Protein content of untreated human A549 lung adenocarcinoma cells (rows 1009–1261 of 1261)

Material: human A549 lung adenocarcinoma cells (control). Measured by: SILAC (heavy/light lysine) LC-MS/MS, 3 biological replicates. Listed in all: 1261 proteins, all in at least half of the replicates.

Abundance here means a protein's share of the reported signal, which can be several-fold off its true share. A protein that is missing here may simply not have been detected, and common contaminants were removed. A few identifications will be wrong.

1009. CDK1 – Cyclin-dependent kinase 1	22 ppm
1010. GULP1 – PTB domain-containing engulfment adapter protein 1	22 ppm
1011. TRIP11 – Thyroid receptor-interacting protein 11	21 ppm
1012. ARFIP1 – Arfaptin-1	21 ppm
1013. PDXK – Pyridoxal kinase	21 ppm
1014. RSL1D1 – Ribosomal L1 domain-containing protein 1	21 ppm
1015. TRMT61A – tRNA (adenine(58)-N(1))-methyltransferase catalytic subunit TRMT61A	21 ppm
1016. PRPF4 – U4/U6 small nuclear ribonucleoprotein Prp4	21 ppm
1017. SUGT1 – Protein SGT1 homolog	21 ppm
1018. CAPN1 – Calpain-1 catalytic subunit	21 ppm, found in 2 of 3
1019. CRKL – Crk-like protein	21 ppm
1020. EXOC7 – Exocyst complex component 7	21 ppm
1021. CSTF3 – Cleavage stimulation factor subunit 3	21 ppm
1022. TRMT1L – tRNA (guanine(27)-N(2))-dimethyltransferase	20 ppm, found in 2 of 3
1023. WDR44 – WD repeat-containing protein 44	20 ppm
1024. CSDE1 – Cold shock domain-containing protein E1	20 ppm, found in 2 of 3
1025. IDH3B – Isocitrate dehydrogenase [NAD] subunit beta, mitochondrial	20 ppm
1026. NUP62 – Nuclear pore glycoprotein p62	20 ppm
1027. PRRC1 – Protein PRRC1	20 ppm
1028. LRRC47 – Leucine-rich repeat-containing protein 47	20 ppm
1029. TPP2 – Tripeptidyl-peptidase 2	20 ppm
1030. PTPA – Serine/threonine-protein phosphatase 2A activator	20 ppm
1031. CRYZ – Quinone oxidoreductase	19 ppm
1032. ROCK2 – Rho-associated protein kinase 2	19 ppm
1033. CAPN5 – Calpain-5	19 ppm
1034. FOCAD – Focadhesin	19 ppm
1035. SMC4 – Structural maintenance of chromosomes protein 4	19 ppm
1036. MRPS27 – Small ribosomal subunit protein mS27	19 ppm
1037. CDC5L – Cell division cycle 5-like protein	19 ppm
1038. EIF4A2 – Eukaryotic initiation factor 4A-II	19 ppm
1039. EHBP1 – EH domain-binding protein 1	19 ppm, found in 2 of 3
1040. LMAN1 – Protein ERGIC-53	19 ppm, found in 2 of 3
1041. PDS5B – Sister chromatid cohesion protein PDS5 homolog B	18 ppm
1042. CNOT3 – CCR4-NOT transcription complex subunit 3	18 ppm
1043. LMCD1 – LIM and cysteine-rich domains protein 1	18 ppm
1044. PTBP3 – Polypyrimidine tract-binding protein 3	18 ppm
1045. ALG5 – Dolichyl-phosphate beta-glucosyltransferase	18 ppm
1046. ANXA8/ANXA8L1 – Annexin A8	18 ppm
1047. LMAN2 – Vesicular integral-membrane protein VIP36	18 ppm
1048. UBA6 – Ubiquitin-like modifier-activating enzyme 6	18 ppm
1049. HNRNPC – Heterogeneous nuclear ribonucleoproteins C1/C2	18 ppm, found in 2 of 3
1050. PLAA – Phospholipase A-2-activating protein	18 ppm, found in 2 of 3
1051. MYH8/MYH4 – Myosin-8	18 ppm, found in 2 of 3
1052. BROX – BRO1 domain-containing protein BROX	18 ppm
1053. DCPS – m7GpppX diphosphatase	18 ppm, found in 2 of 3
1054. SULT2B1 – Sulfotransferase 2B1	17 ppm
1055. SMNDC1 – Survival of motor neuron-related-splicing factor 30	17 ppm, found in 2 of 3
1056. ARFGAP3 – ADP-ribosylation factor GTPase-activating protein 3	17 ppm
1057. PRCC – Proline-rich protein PRCC	17 ppm
1058. GSDME – Gasdermin-E	17 ppm
1059. PSPC1 – Paraspeckle component 1	17 ppm
1060. PFKM – ATP-dependent 6-phosphofructokinase, muscle type	17 ppm
1061. SNX6/SNX32 – Sorting nexin-6	17 ppm
1062. TTC19 – Tetratricopeptide repeat protein 19, mitochondrial	17 ppm
1063. SEC23IP – SEC23-interacting protein	17 ppm
1064. EEF1A2 – Elongation factor 1-alpha 2	17 ppm
1065. ZW10 – Centromere/kinetochore protein zw10 homolog	16 ppm
1066. CLPTM1 – Putative lipid scramblase CLPTM1	16 ppm
1067. SSH3 – Protein phosphatase Slingshot homolog 3	16 ppm
1068. ATP6V1C1 – V-type proton ATPase subunit C 1	16 ppm
1069. LAMB1 – Laminin subunit beta-1	16 ppm
1070. TCERG1 – Transcription elongation regulator 1	16 ppm
1071. KPNA4 – Importin subunit alpha-3	16 ppm
1072. WDR5 – WD repeat-containing protein 5	16 ppm
1073. CLUH – Clustered mitochondria protein homolog	15 ppm
1074. CYFIP2 – Cytoplasmic FMR1-interacting protein 2	15 ppm
1075. PARN – Poly(A)-specific ribonuclease PARN	15 ppm, found in 2 of 3
1076. PPP1CA/PPP1CC/PPP1CB – Serine/threonine-protein phosphatase PP1-alpha catalytic subunit	15 ppm
1077. PREP – Prolyl endopeptidase	15 ppm
1078. SAMD13 – Sterile alpha motif domain-containing protein 13	15 ppm, found in 2 of 3
1079. IPO4 – Importin-4	15 ppm
1080. GOLPH3L – Golgi phosphoprotein 3-like	15 ppm
1081. DAP3 – Small ribosomal subunit protein mS29	15 ppm
1082. UBA3 – NEDD8-activating enzyme E1 catalytic subunit	15 ppm
1083. NUFIP2 – FMR1-interacting protein NUFIP2	15 ppm
1084. KIF13B – Kinesin-like protein KIF13B	15 ppm
1085. CFDP1 – Craniofacial development protein 1	15 ppm
1086. PRKAG1/PRKAG2 – 5'-AMP-activated protein kinase subunit gamma-1	15 ppm
1087. AKAP13 – A-kinase anchor protein 13	15 ppm
1088. DST – Dystonin	15 ppm
1089. SH3GL1 – Endophilin-A2	15 ppm
1090. SCAF4 – SR-related and CTD-associated factor 4	14 ppm
1091. RPIA – Ribose-5-phosphate isomerase	14 ppm
1092. XPO5 – Exportin-5	14 ppm
1093. TOMM34 – Mitochondrial import receptor subunit TOM34	14 ppm, found in 2 of 3
1094. SNX9 – Sorting nexin-9	14 ppm
1095. ZC3H15 – Zinc finger CCCH domain-containing protein 15	14 ppm
1096. URI1 – Unconventional prefoldin RPB5 interactor 1	14 ppm
1097. APIP – Methylthioribulose-1-phosphate dehydratase	14 ppm, found in 2 of 3
1098. FHOD1 – FH1/FH2 domain-containing protein 1	14 ppm
1099. ATXN10 – Ataxin-10	13 ppm
1100. ARHGAP5 – Rho GTPase-activating protein 5	13 ppm
1101. LAMP2 – Lysosome-associated membrane glycoprotein 2	13 ppm, found in 2 of 3
1102. CPS1 – Carbamoyl-phosphate synthase [ammonia], mitochondrial	13 ppm
1103. AP1M1 – AP-1 complex subunit mu-1	13 ppm, found in 2 of 3
1104. GTF2E2 – Transcription initiation factor IIE subunit beta	13 ppm
1105. OSTF1 – Osteoclast-stimulating factor 1	13 ppm
1106. ARHGAP35 – Rho GTPase-activating protein 35	12 ppm
1107. SCO1 – Protein SCO1 homolog, mitochondrial	12 ppm, found in 2 of 3
1108. POP4 – Ribonuclease P protein subunit p29	12 ppm, found in 2 of 3
1109. CHMP5 – Charged multivesicular body protein 5	12 ppm
1110. PPT1 – Palmitoyl-protein thioesterase 1	12 ppm
1111. UACA – Uveal autoantigen with coiled-coil domains and ankyrin repeats	12 ppm
1112. VPS13C – Intermembrane lipid transfer protein VPS13C	12 ppm
1113. IGF2R – Cation-independent mannose-6-phosphate receptor	12 ppm
1114. KDM3B – Lysine-specific demethylase 3B	12 ppm
1115. SCYL1 – N-terminal kinase-like protein	12 ppm
1116. SNAP23 – Synaptosomal-associated protein 23	12 ppm
1117. RANBP3 – Ran-binding protein 3	12 ppm, found in 2 of 3
1118. SMARCA1 – SWI/SNF-related matrix-associated actin-dependent regulator of chromatin subfamily A member 1	12 ppm
1119. CARHSP1 – Calcium-regulated heat-stable protein 1	11 ppm
1120. USP7 – Ubiquitin carboxyl-terminal hydrolase 7	11 ppm
1121. DDX39A – ATP-dependent RNA helicase DDX39A	11 ppm
1122. SH3KBP1 – SH3 domain-containing kinase-binding protein 1	11 ppm, found in 2 of 3
1123. HARS2 – Histidine--tRNA ligase, mitochondrial	11 ppm
1124. AGL – Glycogen debranching enzyme	11 ppm
1125. LIG1 – DNA ligase 1	11 ppm
1126. TRMT6 – tRNA (adenine(58)-N(1))-methyltransferase non-catalytic subunit TRM6	11 ppm
1127. HS1BP3 – HCLS1-binding protein 3	11 ppm, found in 2 of 3
1128. THNSL1 – Threonine synthase-like 1	11 ppm
1129. WASHC3 – WASH complex subunit 3	11 ppm
1130. GPD1L – Glycerol-3-phosphate dehydrogenase 1-like protein	11 ppm, found in 2 of 3
1131. ELP1 – Elongator complex protein 1	11 ppm, found in 2 of 3
1132. PPP6C – Serine/threonine-protein phosphatase 6 catalytic subunit	10 ppm
1133. SYNPO – Synaptopodin	10 ppm
1134. CHCHD6 – MICOS complex subunit MIC25	10 ppm
1135. AAGAB – Alpha- and gamma-adaptin-binding protein p34	10 ppm
1136. MRPL44 – Large ribosomal subunit protein mL44	10 ppm
1137. PPP4R3A – Serine/threonine-protein phosphatase 4 regulatory subunit 3A	10 ppm
1138. EPS15 – Epidermal growth factor receptor substrate 15	10 ppm
1139. MEMO1 – Protein MEMO1	10 ppm
1140. FERMT2 – Fermitin family homolog 2	10 ppm
1141. CHD4 – Chromodomain-helicase-DNA-binding protein 4	9.5 ppm, found in 2 of 3
1142. UBE2O – (E3-independent) E2 ubiquitin-conjugating enzyme	9.4 ppm
1143. ATP13A1 – Endoplasmic reticulum transmembrane helix translocase	9.2 ppm
1144. LIG3 – DNA ligase 3	9.1 ppm, found in 2 of 3
1145. MICU2 – Calcium uptake protein 2, mitochondrial	9 ppm
1146. SYAP1 – Synapse-associated protein 1	9 ppm, found in 2 of 3
1147. GSS – Glutathione synthetase	9 ppm
1148. DIDO1 – Death-inducer obliterator 1	9 ppm
1149. FUCA2 – Plasma alpha-L-fucosidase	9 ppm
1150. IFI16 – Gamma-interferon-inducible protein 16	9 ppm, found in 2 of 3
1151. CYP4F11/CYP4F12/CYP4F2/… – Cytochrome P450 4F11	8.9 ppm
1152. COA7 – Cytochrome c oxidase assembly factor 7	8.9 ppm, found in 2 of 3
1153. CCNK – Cyclin-K	8.8 ppm, found in 2 of 3
1154. Mgu – Uroporphyrinogen-III synthase	8.8 ppm, found in 2 of 3
1155. ITSN2 – Intersectin-2	8.8 ppm
1156. DNM1/DNM3 – Dynamin-1	8.6 ppm
1157. FTO – Alpha-ketoglutarate-dependent dioxygenase FTO	8.6 ppm
1158. PLXNB2 – Plexin-B2	8.4 ppm
1159. CSRP1 – Cysteine and glycine-rich protein 1	8.3 ppm
1160. MSH3 – DNA mismatch repair protein Msh3	8.2 ppm
1161. CTPS2 – CTP synthase 2	8.1 ppm
1162. GIGYF2 – GRB10-interacting GYF protein 2	8.1 ppm
1163. RPP30 – Ribonuclease P protein subunit p30	8.1 ppm
1164. ARFGEF1 – Brefeldin A-inhibited guanine nucleotide-exchange protein 1	8.1 ppm
1165. RAB12 – Ras-related protein Rab-12	8 ppm
1166. ZFHX3 – Zinc finger homeobox protein 3	7.9 ppm
1167. PUS7 – Pseudouridylate synthase 7 homolog	7.9 ppm, found in 2 of 3
1168. PPP6R3 – Serine/threonine-protein phosphatase 6 regulatory subunit 3	7.7 ppm, found in 2 of 3
1169. TBC1D2 – TBC1 domain family member 2A	7.5 ppm, found in 2 of 3
1170. RPRD2 – Regulation of nuclear pre-mRNA domain-containing protein 2	7.5 ppm
1171. ZMPSTE24 – CAAX prenyl protease 1 homolog	7.5 ppm, found in 2 of 3
1172. MRPL3 – Large ribosomal subunit protein uL3m	7.5 ppm, found in 2 of 3
1173. ALDH4A1 – Delta-1-pyrroline-5-carboxylate dehydrogenase, mitochondrial	7.5 ppm
1174. CTNNA3 – Catenin alpha-3	7.5 ppm, found in 2 of 3
1175. PTPN1 – Tyrosine-protein phosphatase non-receptor type 1	7.4 ppm, found in 2 of 3
1176. RBKS – Ribokinase	7.3 ppm, found in 2 of 3
1177. GID8 – Glucose-induced degradation protein 8 homolog	7.3 ppm
1178. ITSN1 – Intersectin-1	7.3 ppm
1179. DOCK1 – Dedicator of cytokinesis protein 1	7.2 ppm
1180. ILK – Scaffold protein ILK	7.2 ppm, found in 2 of 3
1181. FCHO2 – F-BAR domain only protein 2	7.1 ppm, found in 2 of 3
1182. PRKAB2 – 5'-AMP-activated protein kinase subunit beta-2	7 ppm
1183. TPD52L1 – Tumor protein D53	7 ppm, found in 2 of 3
1184. NAA25 – N-alpha-acetyltransferase 25, NatB auxiliary subunit	6.8 ppm
1185. USP14 – Ubiquitin carboxyl-terminal hydrolase 14	6.7 ppm, found in 2 of 3
1186. LHPP – Phospholysine phosphohistidine inorganic pyrophosphate phosphatase	6.6 ppm, found in 2 of 3
1187. TMX3 – Protein disulfide-isomerase TMX3	6.6 ppm, found in 2 of 3
1188. FAM114A1 – Protein NOXP20	6.6 ppm
1189. RRM1 – Ribonucleoside-diphosphate reductase large subunit	6.6 ppm, found in 2 of 3
1190. POLD1 – DNA polymerase delta catalytic subunit	6.5 ppm
1191. CYP51A1 – Lanosterol 14-alpha demethylase	6.5 ppm, found in 2 of 3
1192. MAP2K6 – Dual specificity mitogen-activated protein kinase kinase 6	6.4 ppm
1193. ELAVL1 – ELAV-like protein 1	6.4 ppm
1194. MRPS31 – Small ribosomal subunit protein mS31	6.3 ppm, found in 2 of 3
1195. XIAP – E3 ubiquitin-protein ligase XIAP	6.2 ppm
1196. NMI – N-myc-interactor	6.2 ppm, found in 2 of 3
1197. AKAP12 – A-kinase anchor protein 12	6.2 ppm
1198. AKAP1 – A-kinase anchor protein 1, mitochondrial	6.2 ppm
1199. SEC16A – Protein transport protein Sec16A	6.2 ppm
1200. NRP1 – Neuropilin-1	6.1 ppm
1201. NUP214 – Nuclear pore complex protein Nup214	6.1 ppm
1202. MAPK9/MAPK10 – Mitogen-activated protein kinase 9	6 ppm
1203. C3 – Complement C3	5.9 ppm
1204. ERMP1 – Endoplasmic reticulum metallopeptidase 1	5.8 ppm, found in 2 of 3
1205. PTPN11 – Tyrosine-protein phosphatase non-receptor type 11	5.7 ppm
1206. DGUOK – Deoxyguanosine kinase, mitochondrial	5.7 ppm
1207. CUL5 – Cullin-5	5.7 ppm, found in 2 of 3
1208. TSR1 – Pre-rRNA-processing protein TSR1 homolog	5.6 ppm, found in 2 of 3
1209. CLASP2/CLASP1 – CLIP-associating protein 2	5.6 ppm
1210. ERAL1 – GTPase Era, mitochondrial	5.5 ppm
1211. ABCD3 – ATP-binding cassette sub-family D member 3	5.5 ppm
1212. SDF4 – 45 kDa calcium-binding protein	5.4 ppm, found in 2 of 3
1213. NAGK – N-acetyl-D-glucosamine kinase	5.4 ppm
1214. SLC25A35 – Solute carrier family 25 member 35	5.3 ppm, found in 2 of 3
1215. ASCC3 – Activating signal cointegrator 1 complex subunit 3	5.2 ppm
1216. FMNL1 – Formin-like protein 1	5.1 ppm
1217. SARS1 – Serine--tRNA ligase, cytoplasmic	5.1 ppm, found in 2 of 3
1218. RFC4 – Replication factor C subunit 4	5.1 ppm
1219. MAP2K4 – Dual specificity mitogen-activated protein kinase kinase 4	5 ppm
1220. ERBIN – Erbin	4.9 ppm
1221. HEATR3 – HEAT repeat-containing protein 3	4.7 ppm
1222. PPIE – Peptidyl-prolyl cis-trans isomerase E	4.6 ppm
1223. TOR1AIP2 – Torsin-1A-interacting protein 2	4.5 ppm, found in 2 of 3
1224. TNPO3 – Transportin-3	4.4 ppm, found in 2 of 3
1225. LPIN2 – Phosphatidate phosphatase LPIN2	4.4 ppm
1226. B4GALT1 – Beta-1,4-galactosyltransferase 1	4.3 ppm, found in 2 of 3
1227. DENND4C – DENN domain-containing protein 4C	3.9 ppm
1228. MTA1 – Metastasis-associated protein MTA1	3.8 ppm
1229. ACSL4 – Long-chain-fatty-acid--CoA ligase 4	3.7 ppm
1230. LASP1/NEBL – LIM and SH3 domain protein 1	3.7 ppm
1231. PRR12 – Proline-rich protein 12	3.7 ppm
1232. POLB – DNA polymerase beta	3.6 ppm, found in 2 of 3
1233. PPP1R10 – Serine/threonine-protein phosphatase 1 regulatory subunit 10	3.6 ppm, found in 2 of 3
1234. PARP14 – Protein mono-ADP-ribosyltransferase PARP14	3.5 ppm, found in 2 of 3
1235. UBR4 – E3 ubiquitin-protein ligase UBR4	3.5 ppm
1236. ESYT1 – Extended synaptotagmin-1	3.5 ppm
1237. CNPY3 – Protein canopy homolog 3	3.3 ppm
1238. ARMT1 – Damage-control phosphatase ARMT1	3.3 ppm
1239. RASA1 – Ras GTPase-activating protein 1	3.2 ppm, found in 2 of 3
1240. STOM – Stomatin	3.1 ppm
1241. FAM114A2 – Protein FAM114A2	3.1 ppm, found in 2 of 3
1242. RPL9 – Large ribosomal subunit protein uL6	3 ppm, found in 2 of 3
1243. NUP54 – Nucleoporin p54	2.8 ppm, found in 2 of 3
1244. SNX7 – Sorting nexin-7	2.7 ppm, found in 2 of 3
1245. FNTA – Protein farnesyltransferase/geranylgeranyltransferase type-1 subunit alpha	2.7 ppm
1246. DOCK9 – Dedicator of cytokinesis protein 9	2.5 ppm, found in 2 of 3
1247. CDKN2AIP – CDKN2A-interacting protein	2.5 ppm
1248. ZNF638 – Zinc finger protein 638	2.5 ppm
1249. ANKFY1 – Rabankyrin-5	2.1 ppm, found in 2 of 3
1250. NUP205 – Nuclear pore complex protein Nup205	1.9 ppm
1251. OGA – Protein O-GlcNAcase	1.9 ppm
1252. NF1 – Neurofibromin	1.8 ppm, found in 2 of 3
1253. WDR11 – WD repeat-containing protein 11	1.7 ppm, found in 2 of 3
1254. MED8 – Mediator of RNA polymerase II transcription subunit 8	1.6 ppm
1255. TTC1 – Tetratricopeptide repeat protein 1	1.5 ppm, found in 2 of 3
1256. RTF2 – Replication termination factor 2	1.4 ppm, found in 2 of 3
1257. FAS – Tumor necrosis factor receptor superfamily member 6	1.4 ppm, found in 2 of 3
1258. GTF3C3 – General transcription factor 3C polypeptide 3	1.1 ppm, found in 2 of 3
1259. RABL3 – Rab-like protein 3	1.1 ppm, found in 2 of 3
1260. TRRAP – Transformation/transcription domain-associated protein	1.1 ppm, found in 2 of 3
1261. PEX1 – Peroxisomal ATPase PEX1	0.43 ppm, found in 2 of 3